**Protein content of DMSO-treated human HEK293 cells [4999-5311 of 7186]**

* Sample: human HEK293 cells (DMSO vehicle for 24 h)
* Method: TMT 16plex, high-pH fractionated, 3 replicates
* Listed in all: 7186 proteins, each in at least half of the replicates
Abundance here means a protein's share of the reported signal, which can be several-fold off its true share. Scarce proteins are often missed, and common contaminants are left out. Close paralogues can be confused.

4999. SOWAHC; 30 ppm
5000. PIP4K2A; 30 ppm
5001. FXN; 30 ppm
5002. NDUFA6; 30 ppm
5003. RBM15B; 30 ppm
5004. OSTM1; 30 ppm
5005. PAPOLG; 30 ppm
5006. ULBP3; 30 ppm
5007. NECAP1; 30 ppm
5008. KHNYN; 30 ppm
5009. ZNHIT3; 30 ppm
5010. H6PD; 30 ppm
5011. SERPINB8; 30 ppm
5012. ZBTB21; 30 ppm
5013. TAF3; 30 ppm
5014. YPEL5; 30 ppm
5015. ZNHIT6; 30 ppm
5016. TIMMDC1; 30 ppm
5017. CEP85; 30 ppm
5018. USP3; 30 ppm
5019. VKORC1; 30 ppm
5020. ARHGEF40; 30 ppm
5021. NDUFAF5; 30 ppm
5022. COMMD5; 30 ppm
5023. DHX35; 30 ppm
5024. MED4; 30 ppm
5025. MAP1LC3B/MAP1LC3B2; 30 ppm
5026. ATL1; 30 ppm
5027. VRK3; 30 ppm
5028. PEAK1; 30 ppm
5029. RPP25L; 30 ppm
5030. IFT140; 30 ppm
5031. POLE2; 30 ppm
5032. NFAT5; 30 ppm
5033. ATP11A; 30 ppm
5034. ABHD11; 30 ppm
5035. APOOL; 30 ppm
5036. MARCHF5; 30 ppm
5037. XPNPEP3; 30 ppm
5038. SLC38A9; 30 ppm
5039. COL6A1; 30 ppm
5040. TAMM41; 30 ppm
5041. RNASEH1; 30 ppm
5042. ANKRD27; 30 ppm
5043. MIER1; 30 ppm
5044. BOLA3; 30 ppm
5045. GSDME; 29 ppm
5046. COMMD7; 29 ppm
5047. TBC1D7; 29 ppm
5048. CCDC77; 29 ppm
5049. MED18; 29 ppm
5050. DOCK6; 29 ppm
5051. UNC119; 29 ppm
5052. FER; 29 ppm
5053. UQCR10; 29 ppm
5054. PEA15; 29 ppm
5055. BMP2K; 29 ppm
5056. NHSL3; 29 ppm
5057. DPP8; 29 ppm
5058. SFXN4; 29 ppm
5059. GMEB1; 29 ppm
5060. UBAC2; 29 ppm
5061. BAZ2B; 29 ppm
5062. ACYP2; 29 ppm
5063. RNF31; 29 ppm
5064. CHPF2; 29 ppm
5065. TRMT10A; 29 ppm
5066. TYSND1; 29 ppm
5067. UCKL1; 29 ppm
5068. MICOS13; 29 ppm
5069. TJAP1; 29 ppm
5070. FAM83D; 29 ppm
5071. CCN2; 29 ppm
5072. ZFC3H1; 29 ppm
5073. GTPBP6; 29 ppm
5074. DCTN5; 29 ppm
5075. RCC1L; 29 ppm
5076. ASRGL1; 29 ppm
5077. AK6; 29 ppm
5078. CPEB4; 29 ppm
5079. LXN; 29 ppm
5080. MRPL50; 29 ppm
5081. GMPR; 29 ppm
5082. ALG11; 29 ppm
5083. MICB; 29 ppm
5084. PAN2; 29 ppm
5085. ATP6V0C; 28 ppm
5086. MACO1; 28 ppm
5087. INPP5A; 28 ppm
5088. CDCA5; 28 ppm
5089. SLC12A9; 28 ppm
5090. VPS26C; 28 ppm
5091. NFKBIB; 28 ppm
5092. NCOR2; 28 ppm
5093. SETX; 28 ppm
5094. CLSPN; 28 ppm
5095. FAM98C; 28 ppm
5096. ARHGEF6; 28 ppm
5097. PBX2; 28 ppm
5098. CTU1; 28 ppm
5099. GLIPR2; 28 ppm
5100. GID8; 28 ppm
5101. ANKRD44; 28 ppm
5102. ZER1; 28 ppm
5103. KIAA2013; 28 ppm
5104. ZCCHC9; 28 ppm
5105. ARFIP2; 28 ppm
5106. CBLL1; 28 ppm
5107. MCM8; 28 ppm
5108. MCRS1; 28 ppm
5109. SUPT7L; 28 ppm
5110. MTFR1L; 28 ppm
5111. EFR3B; 28 ppm
5112. ALG13; 28 ppm
5113. RBX1; 28 ppm
5114. AGGF1; 28 ppm
5115. PTDSS2; 28 ppm
5116. FIG4; 28 ppm
5117. CERS6; 28 ppm
5118. ZNF30; 28 ppm
5119. ASB6; 28 ppm
5120. GLB1L2; 28 ppm
5121. HAX1; 28 ppm
5122. MAN2C1; 28 ppm
5123. BET1; 28 ppm
5124. SLC29A1; 28 ppm
5125. RMND1; 28 ppm
5126. METTL17; 28 ppm
5127. TEPSIN; 28 ppm
5128. ARL14EP; 28 ppm
5129. INTS10; 28 ppm
5130. CNOT7; 28 ppm
5131. COQ5; 28 ppm
5132. GTF2A2; 28 ppm
5133. TEX2; 28 ppm
5134. TFPI2; 28 ppm
5135. IFT22; 28 ppm
5136. SIPA1; 28 ppm
5137. SELENOS; 28 ppm
5138. YTHDF1; 27 ppm
5139. IVNS1ABP; 27 ppm
5140. SPC24; 27 ppm
5141. NEK1; 27 ppm
5142. FAM20B; 27 ppm
5143. COQ3; 27 ppm
5144. JADE3; 27 ppm
5145. SLC19A1; 27 ppm
5146. GFUS; 27 ppm
5147. RRP36; 27 ppm
5148. VTI1B; 27 ppm
5149. RPL26L1; 27 ppm
5150. TAF5L; 27 ppm
5151. MAP2K5; 27 ppm
5152. DSE; 27 ppm
5153. ZNF711; 27 ppm
5154. VMA21; 27 ppm
5155. SV2A; 27 ppm
5156. TIAM1; 27 ppm
5157. POLR2M; 27 ppm
5158. DPAGT1; 27 ppm
5159. TRIM11; 27 ppm
5160. HIKESHI; 27 ppm
5161. TPRKB; 27 ppm
5162. MYBL2; 27 ppm
5163. CINP; 27 ppm
5164. CNPY4; 27 ppm
5165. CSNK1D; 27 ppm
5166. ATPAF2; 27 ppm
5167. RALGAPA2; 27 ppm
5168. TBC1D22A; 27 ppm
5169. FGFR1OP2; 27 ppm
5170. VPS37A; 27 ppm
5171. AHCYL2; 27 ppm
5172. EML3; 27 ppm
5173. PIGO; 27 ppm
5174. NKIRAS2; 27 ppm
5175. CUTA; 27 ppm
5176. DNA2; 27 ppm
5177. CHCHD1; 27 ppm
5178. CCM2; 27 ppm
5179. NUBPL; 27 ppm
5180. PCYOX1L; 27 ppm
5181. NUDT15; 27 ppm
5182. TRMT61A; 27 ppm
5183. TGS1; 27 ppm
5184. RAD51C; 27 ppm
5185. hCG_2043426; 27 ppm
5186. GULP1; 27 ppm
5187. LAMTOR2; 27 ppm
5188. CISD3; 27 ppm
5189. BORCS6; 27 ppm
5190. TRAF3IP1; 27 ppm
5191. SMG7; 27 ppm
5192. C2orf76; 26 ppm
5193. GLCCI1; 26 ppm
5194. CLTCL1; 26 ppm
5195. MBLAC2; 26 ppm
5196. CDK17; 26 ppm
5197. RRAGD; 26 ppm
5198. NAA40; 26 ppm
5199. WDR37; 26 ppm
5200. ACTMAP; 26 ppm
5201. ALS2; 26 ppm
5202. BOD1; 26 ppm
5203. RC3H1; 26 ppm
5204. PDF; 26 ppm
5205. NOP10; 26 ppm
5206. NDOR1; 26 ppm
5207. GTPBP3; 26 ppm
5208. NT5DC3; 26 ppm
5209. CIR1; 26 ppm
5210. POLG; 26 ppm
5211. STAMBPL1; 26 ppm
5212. EPN2; 26 ppm
5213. NCKIPSD; 26 ppm
5214. ARPC1B; 26 ppm
5215. GAMT; 26 ppm
5216. EFNB1; 26 ppm
5217. THAP11; 26 ppm
5218. GDE1; 26 ppm
5219. PFKFB2; 26 ppm
5220. ZNF573; 26 ppm
5221. STX16; 26 ppm
5222. PIMREG; 26 ppm
5223. SMAD3; 26 ppm
5224. KATNAL1; 26 ppm
5225. NTHL1; 26 ppm
5226. CASP8AP2; 26 ppm
5227. TUSC1; 26 ppm
5228. TMEM167A; 26 ppm
5229. STXBP5; 26 ppm
5230. RPL39P5/RPL39; 26 ppm
5231. NRDE2; 26 ppm
5232. HPCAL1/HPCA; 26 ppm
5233. TTI2; 26 ppm
5234. WDR59; 26 ppm
5235. METTL14; 26 ppm
5236. HSF1; 26 ppm
5237. TPP1; 26 ppm
5238. WDFY3; 26 ppm
5239. IGSF3; 26 ppm
5240. YIPF1; 26 ppm
5241. CLASRP; 26 ppm
5242. ZNF280C; 26 ppm
5243. YIPF4; 26 ppm
5244. FAR2; 26 ppm
5245. COX7C; 26 ppm
5246. ALKBH4; 26 ppm
5247. BIRC5; 26 ppm
5248. L3MBTL3; 26 ppm
5249. CRTC1; 26 ppm
5250. COX15; 26 ppm
5251. CDC42EP4; 26 ppm
5252. R3HCC1L; 26 ppm
5253. MICA; 26 ppm
5254. TAX1BP3; 26 ppm
5255. FARS2; 26 ppm
5256. R3HCC1; 26 ppm
5257. ANTXR1; 26 ppm
5258. TOMM5; 26 ppm
5259. RPE; 26 ppm
5260. TM7SF2; 26 ppm
5261. MRPL32; 26 ppm
5262. UBL7; 26 ppm
5263. ANAPC16; 26 ppm
5264. GEN1; 26 ppm
5265. TATDN3; 26 ppm
5266. DDHD2; 26 ppm
5267. IREB2; 26 ppm
5268. PTS; 26 ppm
5269. PUM2; 25 ppm
5270. DNMT3A; 25 ppm
5271. BID; 25 ppm
5272. EVPL; 25 ppm
5273. ELP4; 25 ppm
5274. PTPN2; 25 ppm
5275. AHR; 25 ppm
5276. PIGU; 25 ppm
5277. CHCHD6; 25 ppm
5278. NDUFB11; 25 ppm
5279. ATXN3; 25 ppm
5280. NUDT2; 25 ppm
5281. TRIM65; 25 ppm
5282. ANKRD13A; 25 ppm
5283. GOLGA7; 25 ppm
5284. F8A1; 25 ppm
5285. SERINC1; 25 ppm
5286. MGAT1; 25 ppm
5287. ATP11B; 25 ppm
5288. HOMER1; 25 ppm
5289. DIABLO; 25 ppm
5290. MRC2; 25 ppm
5291. TIPIN; 25 ppm
5292. MBD1; 25 ppm
5293. SASH1; 25 ppm
5294. EI24; 25 ppm
5295. CRAT; 25 ppm
5296. GKAP1; 25 ppm
5297. FAM76A; 25 ppm
5298. RMI1; 25 ppm
5299. TOMM20; 25 ppm
5300. CARD8; 25 ppm
5301. ASF1B; 25 ppm
5302. CCDC8; 25 ppm
5303. TGFBRAP1; 25 ppm
5304. B3GLCT; 25 ppm
5305. ZFAND1; 25 ppm
5306. FBXW9; 25 ppm
5307. MND1; 25 ppm
5308. MLXIP; 25 ppm
5309. ARG2; 25 ppm
5310. RAB24; 25 ppm
5311. HNMT; 25 ppm